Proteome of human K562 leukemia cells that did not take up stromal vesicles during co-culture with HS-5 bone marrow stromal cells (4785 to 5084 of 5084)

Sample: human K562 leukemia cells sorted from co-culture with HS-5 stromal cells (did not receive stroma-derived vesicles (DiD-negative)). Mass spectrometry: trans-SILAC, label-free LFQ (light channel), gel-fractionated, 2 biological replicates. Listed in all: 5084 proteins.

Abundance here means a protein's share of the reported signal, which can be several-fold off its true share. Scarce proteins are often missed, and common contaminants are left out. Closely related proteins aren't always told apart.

Adenosine 5'-monophosphoramidase HINT3 (HINT3): 0.81 ppm
Mucin-1 (MUC1): 0.8 ppm
Fucose-1-phosphate guanylyltransferase (FPGT): 0.8 ppm
Adenosine 3'-phospho 5'-phosphosulfate transporter 2 (SLC35B3): 0.79 ppm
AMP deaminase 3 (AMPD3): 0.79 ppm
Regulator of microtubule dynamics protein 2 (RMDN2): 0.78 ppm
Glutathione S-transferase C-terminal domain-containing protein (GSTCD): 0.78 ppm
Inactive Rho GTPase-activating protein 11B (ARHGAP11B/ARHGAP11A): 0.78 ppm
Protein mono-ADP-ribosyltransferase PARP4 (PARP4): 0.78 ppm
Protein phosphatase 1E (PPM1E): 0.78 ppm
Dystonin (DST): 0.77 ppm
Protein RUFY3 (RUFY3): 0.77 ppm
Rab GTPase-binding effector protein 2 (RABEP2): 0.76 ppm
Rap1 GTPase-activating protein 1 (RAP1GAP): 0.76 ppm
TNF receptor-associated factor 6 (TRAF6): 0.75 ppm
Translocating chain-associated membrane protein 2 (TRAM2): 0.75 ppm
DNA repair protein RAD51 homolog 3 (RAD51C): 0.74 ppm
Histone-lysine N-methyltransferase KMT5C (KMT5C): 0.74 ppm
PRKCA-binding protein (PICK1): 0.74 ppm
DNA polymerase subunit gamma-2 (POLG2): 0.74 ppm
Mothers against decapentaplegic homolog 5 (SMAD5/SMAD1): 0.74 ppm
ADP-ribosylation factor-like protein 4A (ARL4A): 0.74 ppm
Intraflagellar transport protein 56 (IFT56): 0.73 ppm
Inositol hexakisphosphate kinase 1 (IP6K1): 0.73 ppm
tRNA-dihydrouridine(16/17) synthase [NAD(P)(+)]-like (DUS1L): 0.73 ppm
Nuclear receptor subfamily 2 group C member 1 (NR2C1): 0.73 ppm
GPI alpha-1,2-mannosyltransferase 3 (PIGB): 0.73 ppm
Cyclic AMP-dependent transcription factor ATF-6 alpha (ATF6): 0.72 ppm
Chondroitin sulfate synthase 1 (CHSY1): 0.72 ppm
12S rRNA N(4)-cytidine methyltransferase METTL15 (METTL15): 0.72 ppm
Protein O-linked-mannose beta-1,2-N-acetylglucosaminyltransferase 1 (POMGNT1): 0.72 ppm
Tetratricopeptide repeat protein 13 (TTC13): 0.72 ppm
Protein angel homolog 1 (ANGEL1): 0.71 ppm
Melanoma-associated antigen 1 (MAGEA1): 0.71 ppm
Intercellular adhesion molecule 4 (ICAM4): 0.71 ppm
STE20-related kinase adapter protein alpha (STRADA): 0.71 ppm
Rho guanine nucleotide exchange factor 12 (ARHGEF12): 0.71 ppm
Polypyrimidine tract-binding protein 2 (PTBP2): 0.7 ppm
Procathepsin L (CTSL): 0.7 ppm
Serine/threonine-protein kinase ULK3 (ULK3): 0.7 ppm
Cysteine protease ATG4C (ATG4C): 0.7 ppm
Tumor protein p63-regulated gene 1-like protein (TPRG1L): 0.7 ppm
Sulfotransferase 1A4 (SULT1A4/SULT1A3): 0.7 ppm
Zinc finger and BTB domain-containing protein 9 (ZBTB9): 0.69 ppm
Mitochondrial basic amino acids transporter (SLC25A29): 0.69 ppm
6-pyruvoyl tetrahydrobiopterin synthase (PTS): 0.69 ppm
Leucine-rich repeat and calponin homology domain-containing protein 4 (LRCH4): 0.69 ppm
Dol-P-Glc:Glc(2)Man(9)GlcNAc(2)-PP-Dol alpha-1,2-glucosyltransferase (ALG10B/ALG10): 0.69 ppm
Lysine-specific demethylase 3A (KDM3A): 0.69 ppm
Histidine protein methyltransferase 1 homolog (METTL18): 0.69 ppm
Ubiquitin-conjugating enzyme E2 J2 (UBE2J2): 0.69 ppm
Transcription factor IIIB 50 kDa subunit (BRF2): 0.68 ppm
Enoyl-[acyl-carrier-protein] reductase, mitochondrial (MECR): 0.68 ppm
Volume-regulated anion channel subunit LRRC8B (LRRC8B): 0.68 ppm
E3 ubiquitin-protein ligase KCMF1 (KCMF1): 0.68 ppm
F-box only protein 38 (FBXO38): 0.68 ppm
BRCA1-A complex subunit Abraxas 1 (ABRAXAS1): 0.67 ppm
Testis-expressed protein 30 (TEX30): 0.66 ppm
Lysine-specific demethylase 4B (KDM4B): 0.65 ppm
MIF4G domain-containing protein (MIF4GD): 0.65 ppm
E3 ubiquitin-protein ligase HACE1 (HACE1): 0.65 ppm
Polypeptide N-acetylgalactosaminyltransferase 4 (GALNT4): 0.64 ppm
Transient receptor potential cation channel subfamily M member 7 (TRPM7): 0.64 ppm
Gamma-secretase subunit APH-1A (APH1A): 0.64 ppm
F-box only protein 28 (FBXO28): 0.63 ppm
Protein FAM178B (FAM178B): 0.63 ppm
tRNA-uridine aminocarboxypropyltransferase 1 (DTWD1): 0.63 ppm
Sorting nexin-18 (SNX18): 0.63 ppm
Protein TASOR 2 (TASOR2): 0.62 ppm
Intermembrane lipid transfer protein VPS13B (VPS13B): 0.62 ppm
AP-5 complex subunit zeta-1 (AP5Z1): 0.62 ppm
N-alpha-acetyltransferase 16, NatA auxiliary subunit (NAA16): 0.62 ppm
Exostosin-like 3 (EXTL3): 0.62 ppm
Serine/threonine-protein kinase haspin (HASPIN): 0.62 ppm
Zinc finger and BTB domain-containing protein 48 (ZBTB48): 0.62 ppm
EH domain-containing protein 3 (EHD3): 0.61 ppm
Probable E3 ubiquitin-protein ligase DTX2 (DTX2): 0.61 ppm
DDB1- and CUL4-associated factor 12 (DCAF12): 0.61 ppm
Mitochondrial ribosome-associated GTPase 2 (MTG2): 0.6 ppm
Fatty acyl-CoA reductase 2 (FAR2): 0.6 ppm
Kidney mitochondrial carrier protein 1 (SLC25A30): 0.6 ppm
Protein kintoun (DNAAF2): 0.6 ppm
Serine/threonine-protein kinase WNK4 (WNK4): 0.6 ppm
Transcription factor E4F1 (E4F1): 0.6 ppm
Neuron navigator 1 (NAV1): 0.59 ppm
Activating molecule in BECN1-regulated autophagy protein 1 (AMBRA1): 0.58 ppm
Magnesium transporter NIPA1 (NIPA1): 0.58 ppm
Transcription termination factor 2 (TTF2): 0.58 ppm
Transmembrane protein 101 (TMEM101): 0.57 ppm
Alpha-2-macroglobulin-like protein 1 (A2ML1): 0.57 ppm
Tetratricopeptide repeat protein 17 (TTC17): 0.57 ppm
SART3: 0.57 ppm
Protease-associated domain-containing protein 1 (PRADC1): 0.57 ppm
Chondroitin sulfate synthase 2 (CHPF): 0.56 ppm
TOM1-like protein 1 (TOM1L1): 0.56 ppm
Inositol polyphosphate 5-phosphatase OCRL (OCRL): 0.56 ppm
Vezatin (VEZT): 0.56 ppm
CKLF-like MARVEL transmembrane domain-containing protein 6 (CMTM6): 0.56 ppm
Alpha-crystallin B chain (CRYAB): 0.56 ppm
Transcription factor IIIB 90 kDa subunit (BRF1): 0.56 ppm
RNA ligase 1 (RLIG1): 0.56 ppm
Tetratricopeptide repeat protein 12 (TTC12): 0.56 ppm
tRNA-splicing endonuclease subunit Sen2 (TSEN2): 0.55 ppm
Superkiller complex protein 2 (SKIC2): 0.55 ppm
TBC1 domain family member 22A (TBC1D22A): 0.55 ppm
Protein FAM83H (FAM83H): 0.55 ppm
GATOR2 complex protein WDR24 (WDR24): 0.55 ppm
Zinc finger protein ZFPM1 (ZFPM1): 0.54 ppm
Zinc finger FYVE domain-containing protein 16 (ZFYVE16): 0.54 ppm
IQ motif and SEC7 domain-containing protein 2 (IQSEC2): 0.54 ppm
AT-rich interactive domain-containing protein 4B (ARID4B): 0.54 ppm
Carbohydrate sulfotransferase 10 (CHST10): 0.54 ppm
Protein ITPRID2 (ITPRID2): 0.54 ppm
Carnosine N-methyltransferase (CARNMT1): 0.53 ppm
eIF-2-alpha kinase GCN2 (EIF2AK4): 0.53 ppm
Threonine--tRNA ligase 2, cytoplasmic (TARS3): 0.53 ppm
AP-5 complex subunit mu-1 (AP5M1): 0.53 ppm
Disks large-associated protein 4 (DLGAP4): 0.53 ppm
Zinc finger and BTB domain-containing protein 21 (ZBTB21): 0.53 ppm
Probable N-acetyltransferase 14 (NAT14): 0.53 ppm
V-type immunoglobulin domain-containing suppressor of T-cell activation (VSIR): 0.53 ppm
ER degradation-enhancing alpha-mannosidase-like protein 2 (EDEM2): 0.52 ppm
Fanconi anemia group E protein (FANCE): 0.52 ppm
Laminin subunit alpha-5 (LAMA5): 0.52 ppm
tRNA (carboxymethyluridine(34)-5-O)-methyltransferase ALKBH8 (ALKBH8): 0.52 ppm
Phospholipid-transporting ATPase IH (ATP11A): 0.52 ppm
Interferon-related developmental regulator 2 (IFRD2): 0.51 ppm
WD repeat-containing protein 81 (WDR81): 0.51 ppm
E3 ubiquitin-protein ligase RNF167 (RNF167): 0.51 ppm
Unconventional myosin-If (MYO1F/MYO1E): 0.5 ppm
BEN domain-containing protein 3 (BEND3): 0.5 ppm
SS18-like protein 2 (SS18L2): 0.5 ppm
Glutaredoxin-2, mitochondrial (GLRX2): 0.5 ppm
Cell division control protein 6 homolog (CDC6): 0.5 ppm
m7GpppN-mRNA hydrolase (DCP2): 0.5 ppm
Copine-8 (CPNE8): 0.5 ppm
Polyhomeotic-like protein 3 (PHC3): 0.5 ppm
Band 4.1-like protein 5 (EPB41L5): 0.5 ppm
Arylsulfatase B (ARSB): 0.5 ppm
Adenylyltransferase and sulfurtransferase MOCS3 (MOCS3): 0.49 ppm
All trans-polyprenyl-diphosphate synthase PDSS2 (PDSS2): 0.49 ppm
Cyclic AMP-dependent transcription factor ATF-7 (ATF7): 0.49 ppm
Carboxy-terminal domain RNA polymerase II polypeptide A small phosphatase 1 (CTDSP1/CTDSPL): 0.49 ppm
Mitogen-activated protein kinase kinase kinase 6 (MAP3K6): 0.49 ppm
Patatin-like phospholipase domain-containing protein 2 (PNPLA2): 0.48 ppm
DDB1- and CUL4-associated factor 6 (DCAF6): 0.48 ppm
Ras-related protein Rab-43 (RAB43): 0.48 ppm
Probable thioesterase PNKD (PNKD): 0.47 ppm
Bis(5'-nucleosyl)-tetraphosphatase [asymmetrical] (NUDT2): 0.47 ppm
Protein O-mannosyl-transferase 1 (POMT1): 0.47 ppm
Carbohydrate deacetylase (YDJC): 0.47 ppm
Cytochrome P450 2S1 (CYP2S1): 0.46 ppm
Glutamine and serine-rich protein 1 (QSER1): 0.46 ppm
Cytochrome c oxidase assembly protein COX11, mitochondrial (COX11): 0.46 ppm
Survival motor neuron protein (SMN1): 0.46 ppm
Aldo-keto reductase family 1 member C3 (AKR1C3/AKR1C4): 0.46 ppm
O-phosphoseryl-tRNA(Sec) selenium transferase (SEPSECS): 0.46 ppm
MIT domain-containing protein 1 (MITD1): 0.45 ppm
Sentrin-specific protease 5 (SENP5): 0.45 ppm
Syntaxin-10 (STX10): 0.45 ppm
Tetraspanin-14 (TSPAN14): 0.44 ppm
E3 ubiquitin-protein ligase TRAF7 (TRAF7): 0.44 ppm
Molybdenum cofactor sulfurase (MOCOS): 0.44 ppm
Regulator of telomere elongation helicase 1 (RTEL1): 0.44 ppm
GTP-binding protein 8 (GTPBP8): 0.44 ppm
Baculoviral IAP repeat-containing protein 2 (BIRC2): 0.44 ppm
Tubulin alpha-1B chain (TUBA1B): 0.43 ppm
CD276 antigen (CD276): 0.43 ppm
ATP synthase mitochondrial F1 complex assembly factor 2 (ATPAF2): 0.42 ppm
Ubiquitin-conjugating enzyme E2 variant 3 (UEVLD): 0.42 ppm
Probable phospholipid-transporting ATPase IIB (ATP9B): 0.42 ppm
2-oxoglutarate and iron-dependent oxygenase JMJD4 (JMJD4): 0.42 ppm
Alpha-actinin-2 (ACTN2): 0.42 ppm
Disco-interacting protein 2 homolog A (DIP2A): 0.42 ppm
Ribosome assembly protein METTL17, mitochondrial (METTL17): 0.42 ppm
ETS domain-containing transcription factor ERF (ERF): 0.42 ppm
Mitochondrial enolase superfamily member 1 (ENOSF1): 0.42 ppm
Epididymis-specific alpha-mannosidase (MAN2B2): 0.41 ppm
tRNA (cytosine(38)-C(5))-methyltransferase (TRDMT1): 0.41 ppm
RNA exonuclease 1 homolog (REXO1): 0.41 ppm
ADP-ribosylation factor-like protein 5A (ARL5A): 0.4 ppm
Intraflagellar transport protein 122 homolog (IFT122): 0.4 ppm
KN motif and ankyrin repeat domain-containing protein 2 (KANK2): 0.4 ppm
Small integral membrane protein 8 (SMIM8): 0.4 ppm
Nuclear factor related to kappa-B-binding protein (NFRKB): 0.39 ppm
Ras-related protein Rab-2B (RAB2B): 0.39 ppm
Deubiquitinase MYSM1 (MYSM1): 0.39 ppm
BLOC-3 complex member HPS1 (HPS1): 0.39 ppm
Pleckstrin homology domain-containing family O member 2 (PLEKHO2): 0.39 ppm
Inactive phospholipase C-like protein 1 (PLCL1): 0.38 ppm
Tyrosine-protein phosphatase non-receptor type 6 (PTPN6): 0.38 ppm
E3 ubiquitin-protein transferase RMND5B (RMND5B): 0.38 ppm
Centrosomal protein of 135 kDa (CEP135): 0.37 ppm
Histone acetyltransferase KAT5 (KAT5): 0.37 ppm
Teneurin-3 (TENM3): 0.37 ppm
Serine/threonine-protein phosphatase 2A catalytic subunit beta isoform (PPP2CB): 0.36 ppm
UDP-galactose translocator (SLC35A2): 0.36 ppm
F-box only protein 42 (FBXO42): 0.35 ppm
Transcription termination factor 1 (TTF1): 0.35 ppm
Kinesin-like protein KIF18B (KIF18B): 0.35 ppm
Synaptosomal-associated protein 47 (SNAP47): 0.35 ppm
Leukocyte antigen CD37 (CD37): 0.35 ppm
Arginine-glutamic acid dipeptide repeats protein (RERE): 0.35 ppm
Mediator of RNA polymerase II transcription subunit 21 (MED21): 0.34 ppm
Bromodomain-containing protein 9 (BRD9): 0.34 ppm
PAS domain-containing serine/threonine-protein kinase (PASK): 0.33 ppm
Zinc finger protein 644 (ZNF644): 0.33 ppm
Collagen alpha-5(VI) chain (COL6A5): 0.33 ppm
Syntaxin-16 (STX16): 0.33 ppm
Phosphatidylinositol 4,5-bisphosphate 3-kinase catalytic subunit delta isoform (PIK3CD): 0.33 ppm
Protein EVI2B (EVI2B): 0.32 ppm
Synaptotagmin-like protein 4 (SYTL4): 0.32 ppm
Sphingosine kinase 1 (SPHK1): 0.32 ppm
Radical S-adenosyl methionine domain-containing protein 1, mitochondrial (RSAD1): 0.32 ppm
TATA box-binding protein-associated factor RNA polymerase I subunit C (TAF1C): 0.32 ppm
Leucine-rich repeat-containing protein 42 (LRRC42): 0.32 ppm
N-acetylglucosamine-1-phosphotransferase subunits alpha/beta (GNPTAB): 0.32 ppm
Mitogen-activated protein kinase kinase kinase 2 (MAP3K2): 0.31 ppm
Sorting nexin-4 (SNX4): 0.3 ppm
Protein XRP2 (RP2): 0.3 ppm
Platelet-activating factor acetylhydrolase 2, cytoplasmic (PAFAH2): 0.3 ppm
Alpha-1,3-mannosyl-glycoprotein 4-beta-N-acetylglucosaminyltransferase B (MGAT4B): 0.3 ppm
Motile sperm domain-containing protein 2 (MOSPD2): 0.29 ppm
Ankyrin repeat domain-containing protein 49 (ANKRD49): 0.29 ppm
Tumor necrosis factor receptor type 1-associated DEATH domain protein (TRADD): 0.29 ppm
5-azacytidine-induced protein 2 (AZI2): 0.29 ppm
Meiosis regulator and mRNA stability factor 1 (MARF1): 0.28 ppm
Inositol polyphosphate 5-phosphatase K (INPP5K): 0.28 ppm
NADPH-dependent 3-demethoxyubiquinone 3-hydroxylase, mitochondrial (COQ7): 0.28 ppm
Adenylate cyclase type 7 (ADCY7/ADCY5): 0.28 ppm
ARF GTPase-activating protein GIT2 (GIT2): 0.28 ppm
BTB/POZ domain-containing adapter for CUL3-mediated RhoA degradation protein 3 (KCTD10): 0.28 ppm
Son of sevenless homolog 2 (SOS2): 0.27 ppm
DNA repair protein XRCC3 (XRCC3): 0.27 ppm
E3 ubiquitin-protein ligase RNF10 (RNF10): 0.27 ppm
Speckle-type POZ protein (SPOP): 0.27 ppm
Bile salt export pump (ABCB11): 0.27 ppm
Histone acetyltransferase KAT6B (KAT6B): 0.26 ppm
Coiled-coil domain-containing protein 90B, mitochondrial (CCDC90B): 0.26 ppm
tRNA pseudouridine synthase Pus10 (PUS10): 0.26 ppm
Caspase recruitment domain-containing protein 6 (CARD6): 0.26 ppm
Serine/threonine-protein kinase TAO1 (TAOK1): 0.25 ppm
AT-rich interactive domain-containing protein 3B (ARID3B): 0.25 ppm
Alpha/beta-tubulin-N-acetyltransferase 9 (NAT9): 0.25 ppm
Protein unc-93 homolog B1 (UNC93B1): 0.25 ppm
Histone deacetylase 8 (HDAC8): 0.25 ppm
N-lysine methyltransferase KMT5A (KMT5A): 0.24 ppm
GON-4-like protein (GON4L/YY1AP1): 0.24 ppm
E3 SUMO-protein ligase NSE2 (NSMCE2): 0.24 ppm
Small glutamine-rich tetratricopeptide repeat-containing protein beta (SGTB): 0.23 ppm
Pituitary homeobox 1 (PITX1): 0.23 ppm
Glycoprotein-N-acetylgalactosamine 3-beta-galactosyltransferase 1 (C1GALT1): 0.23 ppm
tRNA 2'-phosphotransferase 1 (TRPT1): 0.23 ppm
Chromosome transmission fidelity protein 8 homolog (CHTF8): 0.22 ppm
5-aminolevulinate synthase, non-specific, mitochondrial (ALAS1): 0.22 ppm
Envoplakin (EVPL): 0.22 ppm
Sorting nexin-14 (SNX14): 0.22 ppm
DNA dC->dU-editing enzyme APOBEC-3D (APOBEC3D): 0.22 ppm
Pleckstrin homology domain-containing family H member 3 (PLEKHH3): 0.21 ppm
Protein Jade-1 (JADE1): 0.21 ppm
BLOC-2 complex member HPS5 (HPS5): 0.21 ppm
BTB/POZ domain-containing protein KCTD3 (KCTD3): 0.2 ppm
Leucine-rich alpha-2-glycoprotein (LRG1): 0.2 ppm
Cytoskeleton-associated protein 2-like (CKAP2L): 0.2 ppm
Syntaxin-binding protein 4 (STXBP4): 0.19 ppm
AT-rich interactive domain-containing protein 4A (ARID4A): 0.18 ppm
Kell blood group glycoprotein (KEL): 0.18 ppm
Cytoplasmic protein NCK2 (NCK2): 0.18 ppm
Small integral membrane protein 7 (SMIM7): 0.18 ppm
Sorting nexin-8 (SNX8): 0.17 ppm
Calmodulin-regulated spectrin-associated protein 1 (CAMSAP1): 0.17 ppm
NFATC2-interacting protein (NFATC2IP): 0.17 ppm
F-BAR and double SH3 domains protein 1 (FCHSD1): 0.17 ppm
Fucose mutarotase (FUOM): 0.16 ppm
KAT8 regulatory NSL complex subunit 2 (KANSL2): 0.16 ppm
Superkiller complex protein 3 (SKIC3): 0.16 ppm
Protein SCAI (SCAI): 0.16 ppm
CYFIP-related Rac1 interactor A (CYRIA): 0.16 ppm
Protein bicaudal D homolog 1 (BICD1): 0.15 ppm
Transmembrane 7 superfamily member 3 (TM7SF3): 0.14 ppm
F-box only protein 4 (FBXO4): 0.14 ppm
Serine/threonine-protein kinase PDIK1L (PDIK1L): 0.14 ppm
Histone-lysine N-methyltransferase 2B (KMT2B): 0.14 ppm
COMM domain-containing protein 1 (COMMD1): 0.14 ppm
Uroporphyrinogen-III synthase (Mgu): 0.14 ppm
High affinity nerve growth factor receptor (NTRK1): 0.14 ppm
Solute carrier family 25 member 44 (SLC25A44): 0.13 ppm
RANBP2-like and GRIP domain-containing protein 1 (RGPD1/RGPD2): 0.13 ppm
Peptidyl-tRNA hydrolase (PTRH1): 0.13 ppm
Putative pre-mRNA-splicing factor ATP-dependent RNA helicase DHX32 (DHX32): 0.12 ppm
Striatin-interacting protein 2 (STRIP2): 0.12 ppm
Tyrosyl-DNA phosphodiesterase 1 (TDP1): 0.11 ppm
G1/S-specific cyclin-D3 (CCND3): 0.11 ppm
Sodium/hydrogen exchanger 1 (SLC9A1): 0.11 ppm
ER lumen protein-retaining receptor 2 (KDELR2/KDELR1): 0.1 ppm
Protein DENND6A (DENND6A): 0.1 ppm
Transcription termination factor 4, mitochondrial (MTERF4): 0.075 ppm
Ribonuclease P protein subunit p14 (RPP14): 0.072 ppm
DENN domain-containing protein 4B (DENND4B): 0.045 ppm
Centrosomal protein of 55 kDa (CEP55): 0.044 ppm